## Protein abundance in wild-type Escherichia coli K-12 cells [1-191 of 1912]

Whole-cell protein extracts of wild-type Escherichia coli K-12 were digested and analysed by label-free mass spectrometry. They served as the baseline in a study of how N-terminal formylation of initiator methionines affects their oxidation and their repair by methionine sulfoxide reductases. In bacteria, methionyl-tRNA formyltransferase adds a formyl group to the initiator methionine, which peptide deformylase later removes.

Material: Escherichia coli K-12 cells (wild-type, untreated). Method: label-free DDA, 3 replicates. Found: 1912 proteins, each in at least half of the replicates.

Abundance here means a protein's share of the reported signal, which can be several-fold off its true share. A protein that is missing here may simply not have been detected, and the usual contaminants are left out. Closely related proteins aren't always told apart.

• tufA, Elongation factor Tu 1	3.4%
• fliC, Flagellin	3%
• ompC, Outer membrane porin C	2.4%
• tnaA, Tryptophanase	2%
• sodB, Superoxide dismutase [Fe]	2%
• ompA, Outer membrane protein A	1.4%
• rpsE, Small ribosomal subunit protein uS5	1.1%
• cspC, Cold shock-like protein CspC	1%
• rpsC, Small ribosomal subunit protein uS3	1%
• ahpC, Alkyl hydroperoxide reductase C	1%
• rplC, Large ribosomal subunit protein uL3	0.98%
• rpsJ, Small ribosomal subunit protein uS10	0.96%
• rplS, Large ribosomal subunit protein bL19	0.96%
• rplA, Large ribosomal subunit protein uL1	0.95%
• rplB, Large ribosomal subunit protein uL2	0.91%
• tsf, Elongation factor Ts	0.91%
• lpp, Major outer membrane lipoprotein Lpp	0.9%
• groEL, Chaperonin GroEL	0.87%
• rplF, Large ribosomal subunit protein uL6	0.87%
• fusA, Elongation factor G	0.78%
• rpsD, Small ribosomal subunit protein uS4	0.77%
• rplI, Large ribosomal subunit protein bL9	0.74%
• rplJ, Large ribosomal subunit protein uL10	0.73%
• rpsA, Small ribosomal subunit protein bS1	0.73%
• rplK, Large ribosomal subunit protein uL11	0.73%
• aceE, Pyruvate dehydrogenase E1 component	0.72%
• gapA, Glyceraldehyde-3-phosphate dehydrogenase A	0.72%
• rplV, Large ribosomal subunit protein uL22	0.7%
• rpsM, Small ribosomal subunit protein uS13	0.68%
• rpsP, Small ribosomal subunit protein bS16	0.67%
• rpsG, Small ribosomal subunit protein uS7	0.67%
• rpsT, Small ribosomal subunit protein bS20	0.65%
• icd, Isocitrate dehydrogenase [NADP]	0.65%
• hupA, DNA-binding protein HU-alpha	0.64%
• pgk, Phosphoglycerate kinase	0.64%
• aceA, Isocitrate lyase	0.63%
• rplO, Large ribosomal subunit protein uL15	0.63%
• lpdA, Dihydrolipoyl dehydrogenase	0.63%
• ompF, Outer membrane porin F	0.62%
• mdh, Malate dehydrogenase	0.61%
• rplM, Large ribosomal subunit protein uL13	0.6%
• groES, Co-chaperonin GroES	0.58%
• aceF, Dihydrolipoyllysine-residue acetyltransferase component of pyruvate dehydrogenase complex	0.57%
• rplX, Large ribosomal subunit protein uL24	0.57%
• rpsI, Small ribosomal subunit protein uS9	0.56%
• rplY, Large ribosomal subunit protein bL25	0.54%
• rpsB, Small ribosomal subunit protein uS2	0.53%
• dps, DNA protection during starvation protein	0.52%
• rplN, Large ribosomal subunit protein uL14	0.52%
• rplQ, Large ribosomal subunit protein bL17	0.48%
• tig, Trigger factor	0.47%
• rplD, Large ribosomal subunit protein uL4	0.47%
• eno, Enolase	0.47%
• crr, PTS system glucose-specific EIIA component	0.47%
• rpsS, Small ribosomal subunit protein uS19	0.46%
• tpx, Thiol peroxidase	0.45%
• rplT, Large ribosomal subunit protein bL20	0.45%
• rpsF, Small ribosomal subunit protein bS6	0.45%
• atpD, ATP synthase subunit beta	0.42%
• rpsK, Small ribosomal subunit protein uS11	0.42%
• rplE, Large ribosomal subunit protein uL5	0.42%
• rpsO, Small ribosomal subunit protein uS15	0.42%
• atpA, ATP synthase subunit alpha	0.41%
• fbaA, Fructose-bisphosphate aldolase class 2	0.4%
• pckA, Phosphoenolpyruvate carboxykinase (ATP)	0.39%
• sucB, Dihydrolipoyllysine-residue succinyltransferase component of 2-oxoglutarate dehydrogenase complex	0.39%
• acnB, Aconitate hydratase B	0.39%
• uspG, Universal stress protein UP12	0.39%
• gatZ, D-tagatose-1,6-bisphosphate aldolase subunit GatZ	0.38%
• cydA, Cytochrome bd-I ubiquinol oxidase subunit 1	0.37%
• rpsU, Small ribosomal subunit protein bS21	0.37%
• sucC, Succinate--CoA ligase [ADP-forming] subunit beta	0.37%
• rpoA, DNA-directed RNA polymerase subunit alpha	0.37%
• dnaK, Chaperone protein DnaK	0.37%
• rplR, Large ribosomal subunit protein uL18	0.36%
• gltA, Citrate synthase	0.36%
• rpsH, Small ribosomal subunit protein uS8	0.35%
• slyB, Outer membrane lipoprotein SlyB	0.33%
• rpsL, Small ribosomal subunit protein uS12	0.33%
• tktA, Transketolase 1	0.33%
• talB, Transaldolase B	0.32%
• sucD, Succinate--CoA ligase [ADP-forming] subunit alpha	0.32%
• hmp, Flavohemoprotein	0.32%
• rplU, Large ribosomal subunit protein bL21	0.31%
• hns, DNA-binding protein H-NS	0.3%
• gnd, 6-phosphogluconate dehydrogenase, decarboxylating	0.29%
• rpmE, Large ribosomal subunit protein bL31	0.29%
• gatC, PTS system galactitol-specific EIIC component	0.29%
• cspE, Cold shock-like protein CspE	0.28%
• rpsR, Small ribosomal subunit protein bS18	0.27%
• ridA, 2-iminobutanoate/2-iminopropanoate deaminase	0.27%
• rplL, Large ribosomal subunit protein bL12	0.27%
• arcA, Aerobic respiration control protein ArcA	0.27%
• cspA, Cold shock protein CspA	0.26%
• rpmG, Large ribosomal subunit protein bL33	0.26%
• rpmF, Large ribosomal subunit protein bL32	0.26%
• aldA, Lactaldehyde dehydrogenase	0.25%
• tar, Methyl-accepting chemotaxis protein II	0.25%
• clpB, Chaperone protein ClpB	0.24%
• ptsH, Phosphocarrier protein HPr	0.24%
• hupB, DNA-binding protein HU-beta	0.24%
• rplP, Large ribosomal subunit protein uL16	0.24%
• gpmA, 2,3-bisphosphoglycerate-dependent phosphoglycerate mutase	0.24%
• rpmB, Large ribosomal subunit protein bL28	0.23%
• cydB, Cytochrome bd-I ubiquinol oxidase subunit 2	0.23%
• fabI, Enoyl-[acyl-carrier-protein] reductase [NADH] FabI	0.23%
• nuoF, NADH-quinone oxidoreductase subunit F	0.23%
• lysU, Lysine--tRNA ligase, heat inducible	0.22%
• ygeY, Uncharacterized protein YgeY	0.22%
• aceB, Malate synthase A	0.21%
• crp, DNA-binding transcriptional dual regulator CRP	0.2%
• gatY, D-tagatose-1,6-bisphosphate aldolase subunit GatY	0.2%
• raiA, Ribosome-associated inhibitor A	0.2%
• rbsB, Ribose import binding protein RbsB	0.2%
• rpoC, DNA-directed RNA polymerase subunit beta'	0.2%
• glyA, Serine hydroxymethyltransferase	0.19%
• adk, Adenylate kinase	0.19%
• infC, Translation initiation factor IF-3	0.19%
• frr, Ribosome-recycling factor	0.19%
• pflB, Formate acetyltransferase 1	0.18%
• malE, Maltose/maltodextrin-binding periplasmic protein	0.18%
• sdhA, Succinate dehydrogenase flavoprotein subunit	0.18%
• rpmA, Large ribosomal subunit protein bL27	0.18%
• fabB, 3-oxoacyl-[acyl-carrier-protein] synthase 1	0.18%
• yajQ, Nucleotide-binding protein YajQ	0.18%
• rpoB, DNA-directed RNA polymerase subunit beta	0.18%
• fabA, 3-hydroxydecanoyl-[acyl-carrier-protein] dehydratase	0.17%
• ybcH, Uncharacterized protein YbcH	0.17%
• mglB, D-galactose/methyl-galactoside binding periplasmic protein MglB	0.17%
• rplW, Large ribosomal subunit protein uL23	0.16%
• infB, Translation initiation factor IF-2	0.16%
• pnp, Polyribonucleotide nucleotidyltransferase	0.16%
• skp, Chaperone protein Skp	0.16%
• prs, Ribose-phosphate pyrophosphokinase	0.16%
• atpF, ATP synthase subunit b	0.15%
• pgi, Glucose-6-phosphate isomerase	0.15%
• glpK, Glycerol kinase	0.15%
• rpsN, Small ribosomal subunit protein uS14	0.15%
• treB, PTS system trehalose-specific EIIBC component	0.15%
• tpiA, Triosephosphate isomerase	0.15%
• glnA, Glutamine synthetase	0.14%
• fabG, 3-oxoacyl-[acyl-carrier-protein] reductase FabG	0.14%
• rpmH, Large ribosomal subunit protein bL34	0.14%
• putA, Bifunctional protein PutA	0.14%
• htpG, Chaperone protein HtpG	0.14%
• ftsZ, Cell division protein FtsZ	0.14%
• rpmD, Large ribosomal subunit protein uL30	0.14%
• gatA, PTS system galactitol-specific EIIA component	0.14%
• ompX, Outer membrane protein X	0.14%
• purA, Adenylosuccinate synthetase	0.13%
• lamB, Maltoporin	0.13%
• pta, Phosphate acetyltransferase	0.13%
• aspC, Aspartate aminotransferase	0.12%
• pykF, Pyruvate kinase I	0.12%
• ndk, Nucleoside diphosphate kinase	0.12%
• rho, Transcription termination factor Rho	0.12%
• udp, Uridine phosphorylase	0.12%
• ppa, Inorganic pyrophosphatase	0.12%
• dksA, RNA polymerase-binding transcription factor DksA	0.12%
• cysK, Cysteine synthase A	0.12%
• maoP, Macrodomain Ori protein	0.11%
• nuoG, NADH-quinone oxidoreductase subunit G	0.11%
• dapD, 2,3,4,5-tetrahydropyridine-2,6-dicarboxylate N-succinyltransferase	0.11%
• yajC, Sec translocon accessory complex subunit YajC	0.11%
• thrS, Threonine--tRNA ligase	0.11%
• nuoC, NADH-quinone oxidoreductase subunit C/D	0.11%
• tmaR, Pole-localizer protein TmaR	0.11%
• ygeW, Putative carbamoyltransferase YgeW	0.11%
• ackA, Acetate kinase	0.11%
• treC, Trehalose-6-phosphate hydrolase	0.11%
• recA, Protein RecA	0.11%
• glnH, Glutamine-binding periplasmic protein	0.11%
• gatD, Galactitol 1-phosphate 5-dehydrogenase	0.11%
• ppiB, Peptidyl-prolyl cis-trans isomerase B	0.11%
• sucA, 2-oxoglutarate dehydrogenase E1 component	0.1%
• sdhB, Succinate dehydrogenase iron-sulfur subunit	0.1%
• mipA, MltA-interacting protein	0.1%
• ppsA, Phosphoenolpyruvate synthase	0.1%
• uspF, Universal stress protein F	0.1%
• ilvB, Acetolactate synthase isozyme 1 large subunit	0.1%
• rpmC, Large ribosomal subunit protein uL29	0.1%
• bamB, Outer membrane protein assembly factor BamB	0.1%
• pepD, Cytosol non-specific dipeptidase	0.1%
• kbl, 2-amino-3-ketobutyrate coenzyme A ligase	0.099%
• ihfB, Integration host factor subunit beta	0.098%
• minD, Septum site-determining protein MinD	0.098%
• gcvP, Glycine dehydrogenase (decarboxylating)	0.097%
• ptsI, Phosphoenolpyruvate-protein phosphotransferase	0.096%
• ndh, Type II NADH:quinone oxidoreductase	0.096%
• grpE, Protein GrpE	0.095%
• gcvT, Aminomethyltransferase	0.093%

Elongation factors Tu, Ts and G, many ribosomal proteins and the major outer membrane proteins OmpC, OmpA and Lpp lead the list, as expected for growing bacteria. Flagellin ranks second, so the culture was producing flagella. Tryptophanase, isocitrate lyase and Dps are also prominent; these are usually induced in rich media as nutrients become limiting. Values are each protein's share of the total measured protein intensity, not absolute amounts.